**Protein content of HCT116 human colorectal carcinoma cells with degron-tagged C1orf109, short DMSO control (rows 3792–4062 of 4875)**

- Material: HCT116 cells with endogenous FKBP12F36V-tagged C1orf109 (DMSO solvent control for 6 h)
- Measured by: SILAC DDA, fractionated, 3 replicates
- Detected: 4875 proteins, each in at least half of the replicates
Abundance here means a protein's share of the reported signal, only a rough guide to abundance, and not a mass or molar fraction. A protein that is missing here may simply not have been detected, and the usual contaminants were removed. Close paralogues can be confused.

| gene | protein name | amount (ppm) | detected in |
| --- | --- | --- | --- |
| CST3 | Cystatin-C | 13 | 3/3 |
| UBE2A | Ubiquitin-conjugating enzyme E2 A | 13 | 3/3 |
| CACTIN | Splicing factor Cactin | 13 | 3/3 |
| UBQLN2 | Ubiquilin-2 | 13 | 2/3 |
| FERMT1 | Fermitin family homolog 1 | 13 | 2/3 |
| PPP1R21 | Protein phosphatase 1 regulatory subunit 21 | 13 | 3/3 |
| TRIM26 | Tripartite motif-containing protein 26 | 13 | 2/3 |
| AK6 | Adenylate kinase isoenzyme 6 | 13 | 3/3 |
| CWF19L2 | CWF19-like protein 2 | 13 | 2/3 |
| MPC2 | Mitochondrial pyruvate carrier 2 | 13 | 3/3 |
| AP1M1 | AP-1 complex subunit mu-1 | 13 | 3/3 |
| SAMD9 | Sterile alpha motif domain-containing protein 9 | 13 | 3/3 |
| CCNK | Cyclin-K | 13 | 2/3 |
| ARIH2 | E3 ubiquitin-protein ligase ARIH2 | 13 | 2/3 |
| ENDOG | Endonuclease G, mitochondrial | 13 | 3/3 |
| CHMP2B | Charged multivesicular body protein 2b | 13 | 3/3 |
| RIGI | Antiviral innate immune response receptor RIG-I | 13 | 3/3 |
| MAFG | Transcription factor MafG | 13 | 3/3 |
| COQ8A | Atypical kinase COQ8A, mitochondrial | 13 | 2/3 |
| LPCAT2 | Lysophosphatidylcholine acyltransferase 2 | 13 | 3/3 |
| MPHOSPH6 | M-phase phosphoprotein 6 | 13 | 2/3 |
| CTNNBIP1 | Beta-catenin-interacting protein 1 | 13 | 3/3 |
| GLOD4 | Glyoxalase domain-containing protein 4 | 13 | 2/3 |
| ZNHIT6 | Box C/D snoRNA protein 1 | 13 | 3/3 |
| CCDC59 | Thyroid transcription factor 1-associated protein 26 | 13 | 3/3 |
| ABHD12 | Lysophosphatidylserine lipase ABHD12 | 13 | 2/3 |
| RAB11FIP5 | Rab11 family-interacting protein 5 | 13 | 2/3 |
| CHMP3 | Charged multivesicular body protein 3 | 13 | 2/3 |
| CEMIP2 | Cell surface hyaluronidase CEMIP2 | 13 | 3/3 |
| PLEKHO2 | Pleckstrin homology domain-containing family O member 2 | 13 | 3/3 |
| ATP5MK | ATP synthase F(0) complex subunit k, mitochondrial | 13 | 2/3 |
| CYSRT1 | Cysteine-rich tail protein 1 | 13 | 2/3 |
| PFKFB3 | 6-phosphofructo-2-kinase/fructose-2,6-bisphosphatase 3 | 13 | 3/3 |
| ITPR1 | Inositol 1,4,5-trisphosphate-gated calcium channel ITPR1 | 13 | 3/3 |
| ANKMY2 | Ankyrin repeat and MYND domain-containing protein 2 | 13 | 3/3 |
| SYT1 | Synaptotagmin-1 | 13 | 2/3 |
| LNPK | Endoplasmic reticulum junction formation protein lunapark | 13 | 3/3 |
| MT1X/MT2A/MT1G/… | Metallothionein-1X | 13 | 3/3 |
| RTKN | Rhotekin | 13 | 2/3 |
| INPP1 | Inositol polyphosphate 1-phosphatase | 13 | 3/3 |
| SGSH | N-sulphoglucosamine sulphohydrolase | 13 | 3/3 |
| FYCO1 | FYVE and coiled-coil domain-containing protein 1 | 13 | 2/3 |
| EXOC5 | Exocyst complex component 5 | 13 | 2/3 |
| GNAQ | Guanine nucleotide-binding protein G(q) subunit alpha | 12 | 3/3 |
| IGSF3 | Immunoglobulin superfamily member 3 | 12 | 3/3 |
| DDHD1 | Phospholipase DDHD1 | 12 | 2/3 |
| TIMM29 | Mitochondrial import inner membrane translocase subunit Tim29 | 12 | 3/3 |
| HMCES | Abasic site processing protein HMCES | 12 | 2/3 |
| NCDN | Neurochondrin | 12 | 3/3 |
| ERCC3 | General transcription and DNA repair factor IIH helicase/translocase subunit XPB | 12 | 3/3 |
| MLPH | Melanophilin | 12 | 3/3 |
| FERMT2 | Fermitin family homolog 2 | 12 | 3/3 |
| EHMT2 | Histone-lysine N-methyltransferase EHMT2 | 12 | 2/3 |
| NOTCH3 | Neurogenic locus notch homolog protein 3 | 12 | 2/3 |
| SGTB | Small glutamine-rich tetratricopeptide repeat-containing protein beta | 12 | 3/3 |
| SLC35A2 | UDP-galactose translocator | 12 | 2/3 |
| EIF2D | Eukaryotic translation initiation factor 2D | 12 | 2/3 |
| CCNY | Cyclin-Y | 12 | 2/3 |
| FANCI | Fanconi anemia group I protein | 12 | 2/3 |
| JUND | Transcription factor JunD | 12 | 2/3 |
| GALNT3 | Polypeptide N-acetylgalactosaminyltransferase 3 | 12 | 2/3 |
| PAK1IP1 | p21-activated protein kinase-interacting protein 1 | 12 | 3/3 |
| SLU7 | Pre-mRNA-splicing factor SLU7 | 12 | 3/3 |
| NSMCE2 | E3 SUMO-protein ligase NSE2 | 12 | 2/3 |
| BABAM1 | BRISC and BRCA1-A complex member 1 | 12 | 3/3 |
| TEX264 | Testis-expressed protein 264 | 12 | 2/3 |
| CAMSAP1 | Calmodulin-regulated spectrin-associated protein 1 | 12 | 2/3 |
| INTS12 | Integrator complex subunit 12 | 12 | 2/3 |
| PPP1R12B | Protein phosphatase 1 regulatory subunit 12B | 12 | 2/3 |
| PUM2 | Pumilio homolog 2 | 12 | 2/3 |
| GLE1 | mRNA export factor GLE1 | 12 | 2/3 |
| MAN1A2 | Mannosyl-oligosaccharide 1,2-alpha-mannosidase IB | 12 | 2/3 |
| SLC30A7 | Zinc transporter 7 | 12 | 2/3 |
| BCL7B | B-cell CLL/lymphoma 7 protein family member B | 12 | 2/3 |
| PLEKHA1 | Pleckstrin homology domain-containing family A member 1 | 12 | 3/3 |
| CEP55 | Centrosomal protein of 55 kDa | 12 | 2/3 |
| RTF2 | Replication termination factor 2 | 12 | 2/3 |
| DCAF8 | DDB1- and CUL4-associated factor 8 | 12 | 2/3 |
| TTI1 | TELO2-interacting protein 1 homolog | 12 | 3/3 |
| DHX36 | ATP-dependent DNA/RNA helicase DHX36 | 12 | 2/3 |
| COMMD5 | COMM domain-containing protein 5 | 12 | 3/3 |
| KIF3B | Kinesin-like protein KIF3B | 12 | 2/3 |
| TACC2 | Transforming acidic coiled-coil-containing protein 2 | 12 | 3/3 |
| C1orf174 | UPF0688 protein C1orf174 | 12 | 3/3 |
| IFT27 | Intraflagellar transport protein 27 homolog | 12 | 2/3 |
| MRE11 | Double-strand break repair protein MRE11 | 12 | 2/3 |
| TOPBP1 | DNA topoisomerase 2-binding protein 1 | 12 | 2/3 |
| ASDURF | ASNSD1 upstream open reading frame protein | 12 | 3/3 |
| SLC39A6 | Zinc transporter ZIP6 | 12 | 2/3 |
| SLC39A10 | Zinc transporter ZIP10 | 12 | 3/3 |
| TMA16 | Translation machinery-associated protein 16 | 12 | 2/3 |
| UCK2 | Uridine-cytidine kinase 2 | 12 | 3/3 |
| COMMD3-BMI1 | Polycomb complex protein BMI-1 | 12 | 2/3 |
| PBRM1 | Protein polybromo-1 | 12 | 2/3 |
| KMT2A | Histone-lysine N-methyltransferase 2A | 12 | 2/3 |
| MAP4K4 | non-specific serine/threonine protein kinase | 12 | 3/3 |
| MAP3K7 | Mitogen-activated protein kinase kinase kinase 7 | 12 | 3/3 |
| GPT2 | Alanine aminotransferase 2 | 12 | 2/3 |
| RCOR3 | REST corepressor 3 | 12 | 3/3 |
| TRIM65 | E3 ubiquitin-protein ligase TRIM65 | 12 | 3/3 |
| SEPTIN6 | Septin-6 | 12 | 3/3 |
| DCK | Deoxycytidine kinase | 12 | 2/3 |
| NES | Nestin | 12 | 2/3 |
| MRGBP | MRG/MORF4L-binding protein | 12 | 3/3 |
| TSPAN14 | Tetraspanin-14 | 12 | 3/3 |
| MANBAL | Protein MANBAL | 12 | 3/3 |
| TPM1 | Tropomyosin alpha-1 chain | 12 | 3/3 |
| MAK16 | Protein MAK16 homolog | 12 | 3/3 |
| UNC119B | Protein unc-119 homolog B | 12 | 3/3 |
| BLOC1S2 | Biogenesis of lysosome-related organelles complex 1 subunit 2 | 12 | 2/3 |
| EZH2 | Histone-lysine N-methyltransferase EZH2 | 12 | 2/3 |
| MRPL54 | Large ribosomal subunit protein mL54 | 12 | 2/3 |
| ELL | RNA polymerase II elongation factor ELL | 12 | 2/3 |
| GEMIN7 | Gem-associated protein 7 | 12 | 3/3 |
| SDHC | Succinate dehydrogenase cytochrome b560 subunit, mitochondrial | 12 | 2/3 |
| ARAP1 | Arf-GAP with Rho-GAP domain, ANK repeat and PH domain-containing protein 1 | 12 | 2/3 |
| CHD1L | Chromodomain-helicase-DNA-binding protein 1-like | 11 | 2/3 |
| THG1L | Probable tRNA(His) guanylyltransferase | 11 | 2/3 |
| MICU2 | Calcium uptake protein 2, mitochondrial | 11 | 2/3 |
| ITM2C | Integral membrane protein 2C | 11 | 2/3 |
| PTGES | Prostaglandin E synthase | 11 | 2/3 |
| COMMD4 | COMM domain-containing protein 4 | 11 | 2/3 |
| APOBEC3F | DNA dC->dU-editing enzyme APOBEC-3F | 11 | 3/3 |
| MORC2 | ATPase MORC2 | 11 | 2/3 |
| ATP5F1D | ATP synthase F(1) complex subunit delta, mitochondrial | 11 | 3/3 |
| CBLL1 | E3 ubiquitin-protein ligase Hakai | 11 | 2/3 |
| GID8 | Glucose-induced degradation protein 8 homolog | 11 | 2/3 |
| EIF4EBP2 | Eukaryotic translation initiation factor 4E-binding protein 2 | 11 | 3/3 |
| PHF23 | PHD finger protein 23 | 11 | 2/3 |
| GABARAPL2 | Gamma-aminobutyric acid receptor-associated protein-like 2 | 11 | 2/3 |
| MBD2 | Methyl-CpG-binding domain protein 2 | 11 | 2/3 |
| THNSL1 | Threonine synthase-like 1 | 11 | 2/3 |
| PSME3IP1 | PSME3-interacting protein | 11 | 3/3 |
| SLC67A1 | Solute carrier family 67 member A1 | 11 | 3/3 |
| EPHA1 | Ephrin type-A receptor 1 | 11 | 3/3 |
| GSK3A | Glycogen synthase kinase-3 alpha | 11 | 2/3 |
| UXS1 | UDP-glucuronic acid decarboxylase 1 | 11 | 2/3 |
| ZGPAT | Zinc finger CCCH-type with G patch domain-containing protein | 11 | 3/3 |
| YIPF4 | Protein YIPF4 | 11 | 2/3 |
| UBE2G1 | Ubiquitin-conjugating enzyme E2 G1 | 11 | 3/3 |
| UBE2L6 | Ubiquitin/ISG15-conjugating enzyme E2 L6 | 11 | 3/3 |
| FRMD8 | FERM domain-containing protein 8 | 11 | 2/3 |
| RPUSD4 | Pseudouridylate synthase RPUSD4, mitochondrial | 11 | 2/3 |
| NUP42 | Nucleoporin NUP42 | 11 | 2/3 |
| DCP1B | mRNA-decapping enzyme 1B | 11 | 2/3 |
| ISG20L2 | Interferon-stimulated 20 kDa exonuclease-like 2 | 11 | 2/3 |
| AIF1L | Allograft inflammatory factor 1-like | 11 | 2/3 |
| LRRC42 | Leucine-rich repeat-containing protein 42 | 11 | 3/3 |
| DTD1 | D-aminoacyl-tRNA deacylase 1 | 11 | 2/3 |
| EVI5 | Ecotropic viral integration site 5 protein homolog | 11 | 2/3 |
| DPH2 | 2-(3-amino-3-carboxypropyl)histidine synthase subunit 2 | 11 | 3/3 |
| BICD2 | Protein bicaudal D homolog 2 | 11 | 2/3 |
| ACOT11 | Acyl-coenzyme A thioesterase 11 | 11 | 2/3 |
| LDAH | Lipid droplet-associated hydrolase | 11 | 3/3 |
| SLC27A2 | Long-chain fatty acid transport protein 2 | 11 | 3/3 |
| LANCL2 | LanC-like protein 2 | 11 | 2/3 |
| MRPL20 | Large ribosomal subunit protein bL20m | 11 | 3/3 |
| QTRT2 | Queuine tRNA-ribosyltransferase accessory subunit 2 | 11 | 3/3 |
| UBE2T | Ubiquitin-conjugating enzyme E2 T | 11 | 2/3 |
| GPX4 | Phospholipid hydroperoxide glutathione peroxidase GPX4 | 11 | 3/3 |
| MICU1 | Calcium uptake protein 1, mitochondrial | 11 | 2/3 |
| RABEP2 | Rab GTPase-binding effector protein 2 | 11 | 3/3 |
| NISCH | Nischarin | 11 | 2/3 |
| POLR1F | DNA-directed RNA polymerase I subunit RPA43 | 11 | 2/3 |
| ACAP2 | Arf-GAP with coiled-coil, ANK repeat and PH domain-containing protein 2 | 11 | 2/3 |
| TRIM56 | E3 ubiquitin-protein ligase TRIM56 | 11 | 3/3 |
| MICA | MHC class I polypeptide-related sequence A | 11 | 3/3 |
| NAXD | ATP-dependent (S)-NAD(P)H-hydrate dehydratase | 11 | 3/3 |
| EIF1AD | Probable RNA-binding protein EIF1AD | 11 | 3/3 |
| BUD13 | BUD13 homolog | 11 | 2/3 |
| TOE1 | Target of EGR1 protein 1 | 11 | 3/3 |
| TCF20 | Transcription factor 20 | 11 | 2/3 |
| ASAP1 | Arf-GAP with SH3 domain, ANK repeat and PH domain-containing protein 1 | 11 | 2/3 |
| IRF2BP1 | Interferon regulatory factor 2-binding protein 1 | 11 | 2/3 |
| LMF2 | Lipase maturation factor 2 | 11 | 3/3 |
| BET1 | BET1 homolog | 11 | 3/3 |
| DHRS3 | Short-chain dehydrogenase/reductase 3 | 11 | 3/3 |
| USP6NL | USP6 N-terminal-like protein | 11 | 2/3 |
| GPAT3 | Glycerol-3-phosphate acyltransferase 3 | 11 | 2/3 |
| TOM1 | Target of Myb1 membrane trafficking protein | 11 | 2/3 |
| SLC35F6 | Solute carrier family 35 member F6 | 11 | 3/3 |
| HELZ2 | 3'-5' exoribonuclease HELZ2 | 11 | 2/3 |
| RPS19BP1 | Active regulator of SIRT1 | 11 | 2/3 |
| PSMG3 | Proteasome assembly chaperone 3 | 11 | 3/3 |
| BCL10 | B-cell lymphoma/leukemia 10 | 11 | 2/3 |
| THEM6 | Protein THEM6 | 11 | 3/3 |
| PYGM | Glycogen phosphorylase, muscle form | 11 | 3/3 |
| TRIAP1 | TP53-regulated inhibitor of apoptosis 1 | 11 | 3/3 |
| TRUB2 | Pseudouridylate synthase TRUB2, mitochondrial | 11 | 2/3 |
| MED16 | Mediator of RNA polymerase II transcription subunit 16 | 11 | 2/3 |
| RIOK3 | Serine/threonine-protein kinase RIO3 | 11 | 2/3 |
| FLAD1 | FAD synthase | 11 | 3/3 |
| CCNB1 | G2/mitotic-specific cyclin-B1 | 11 | 3/3 |
| STRIP1 | Striatin-interacting protein 1 | 11 | 2/3 |
| MBP | Myelin basic protein | 11 | 2/3 |
| ASF1A | Histone chaperone ASF1A | 11 | 3/3 |
| CPNE7 | Copine-7 | 11 | 2/3 |
| CCNE1 | G1/S-specific cyclin-E1 | 10 | 2/3 |
| MAEA | E3 ubiquitin-protein transferase MAEA | 10 | 2/3 |
| TTI2 | TELO2-interacting protein 2 | 10 | 2/3 |
| SIRT1 | NAD-dependent protein deacetylase sirtuin-1 | 10 | 2/3 |
| ALG2 | Alpha-1,3/1,6-mannosyltransferase ALG2 | 10 | 3/3 |
| QTRT1 | Queuine tRNA-ribosyltransferase catalytic subunit 1 | 10 | 2/3 |
| HDDC3 | Guanosine-3',5'-bis(diphosphate) 3'-pyrophosphohydrolase MESH1 | 10 | 3/3 |
| ABAT | 4-aminobutyrate aminotransferase, mitochondrial | 10 | 3/3 |
| NUDT4/NUDT11/NUDT10 | Diphosphoinositol polyphosphate phosphohydrolase 2 | 10 | 2/3 |
| C2orf69 | Mitochondrial protein C2orf69 | 10 | 2/3 |
| ISY1 | Pre-mRNA-splicing factor ISY1 homolog | 10 | 2/3 |
| SMARCAL1 | SWI/SNF-related matrix-associated actin-dependent regulator of chromatin subfamily A-like protein 1 | 10 | 2/3 |
| POMK | Protein O-mannose kinase | 10 | 2/3 |
| PSEN1 | Presenilin-1 | 10 | 3/3 |
| GNG7 | Guanine nucleotide-binding protein G(I)/G(S)/G(O) subunit gamma-7 | 10 | 3/3 |
| TXN2 | Thioredoxin, mitochondrial | 10 | 2/3 |
| FRMD5 | FERM domain-containing protein 5 | 10 | 2/3 |
| SLC20A2 | Sodium-dependent phosphate transporter 2 | 10 | 3/3 |
| TAF9 | Transcription initiation factor TFIID subunit 9 | 10 | 2/3 |
| EGLN1 | Egl nine homolog 1 | 10 | 3/3 |
| ADI1 | Acireductone dioxygenase | 10 | 2/3 |
| MAX | Protein max | 10 | 2/3 |
| PANK4 | 4'-phosphopantetheine phosphatase | 10 | 2/3 |
| NAA30 | N-alpha-acetyltransferase 30 | 10 | 3/3 |
| TMEM230 | Transmembrane protein 230 | 10 | 3/3 |
| RUSF1 | RUS family member 1 | 10 | 3/3 |
| DAXX | Death domain-associated protein 6 | 10 | 2/3 |
| EPDR1 | Mammalian ependymin-related protein 1 | 10 | 3/3 |
| CLCN7 | H(+)/Cl(-) exchange transporter 7 | 10 | 2/3 |
| PPDPF | Pancreatic progenitor cell differentiation and proliferation factor | 10 | 2/3 |
| OSBPL11 | Oxysterol-binding protein-related protein 11 | 10 | 3/3 |
| AGPAT2 | 1-acyl-sn-glycerol-3-phosphate acyltransferase beta | 10 | 3/3 |
| ZNF384 | Zinc finger protein 384 | 10 | 2/3 |
| NSRP1 | Nuclear speckle splicing regulatory protein 1 | 10 | 3/3 |
| ANKRD28 | Serine/threonine-protein phosphatase 6 regulatory ankyrin repeat subunit A | 10 | 2/3 |
| PNISR | Arginine/serine-rich protein PNISR | 10 | 3/3 |
| PTPRG | Receptor-type tyrosine-protein phosphatase gamma | 10 | 2/3 |
| GSTZ1 | Maleylacetoacetate isomerase | 10 | 2/3 |
| SMC1B | Structural maintenance of chromosomes protein 1B | 10 | 2/3 |
| BCKDHA | 2-oxoisovalerate dehydrogenase subunit alpha, mitochondrial | 10 | 3/3 |
| NARS2 | Asparaginyl-tRNA synthetase | 10 | 2/3 |
| C19orf25 | UPF0449 protein C19orf25 | 10 | 2/3 |
| TAP2 | Antigen peptide transporter 2 | 10 | 2/3 |
| RELL1 | RELT-like protein 1 | 10 | 3/3 |
| RASA1 | Ras GTPase-activating protein 1 | 10 | 2/3 |
| STX17 | Syntaxin-17 | 10 | 2/3 |
| POLR3D | DNA-directed RNA polymerase III subunit RPC4 | 10 | 3/3 |
| ATG4B | Cysteine protease ATG4B | 10 | 2/3 |
| MDM2 | E3 ubiquitin-protein ligase Mdm2 | 10 | 2/3 |
| GPALPP1 | GPALPP motifs-containing protein 1 | 10 | 2/3 |
| HDHD2 | Haloacid dehalogenase-like hydrolase domain-containing protein 2 | 10 | 2/3 |
| EAF1 | ELL-associated factor 1 | 10 | 2/3 |
| RSBN1 | Lysine-specific demethylase 9 | 10 | 3/3 |
| EPHB2 | Ephrin type-B receptor 2 | 10 | 2/3 |
| ZNF787 | Zinc finger protein 787 | 10 | 2/3 |
| ARMC6 | Armadillo repeat-containing protein 6 | 10 | 2/3 |
| PKN1 | Serine/threonine-protein kinase N1 | 10 | 2/3 |
| EPS8L1 | Epidermal growth factor receptor kinase substrate 8-like protein 1 | 10 | 2/3 |
| TOM1L1 | TOM1-like protein 1 | 10 | 3/3 |
| TEAD1 | Transcriptional enhancer factor TEF-1 | 10 | 2/3 |
| CHMP7 | Charged multivesicular body protein 7 | 9.9 | 3/3 |
| FAM8A1 | Protein FAM8A1 | 9.9 | 3/3 |
| ZFPL1 | Zinc finger protein-like 1 | 9.9 | 2/3 |
| CA13 | Carbonic anhydrase 13 | 9.9 | 2/3 |
| RABEP1 | Rab GTPase-binding effector protein 1 | 9.9 | 3/3 |
| LSM1 | U6 snRNA-associated Sm-like protein LSm1 | 9.9 | 2/3 |
| KIFC1 | Kinesin-like protein KIFC1 | 9.9 | 2/3 |
| PRSS8 | Prostasin | 9.9 | 3/3 |
| POM121C | Nuclear envelope pore membrane protein POM 121C | 9.9 | 3/3 |
| HS2ST1 | Heparan sulfate 2-O-sulfotransferase 1 | 9.8 | 2/3 |
| DYNLT1 | Dynein light chain Tctex-type 1 | 9.8 | 3/3 |
| MLST8 | Target of rapamycin complex subunit LST8 | 9.8 | 3/3 |
| PITHD1 | PITH domain-containing protein 1 | 9.8 | 2/3 |
| RAB43 | Ras-related protein Rab-43 | 9.8 | 2/3 |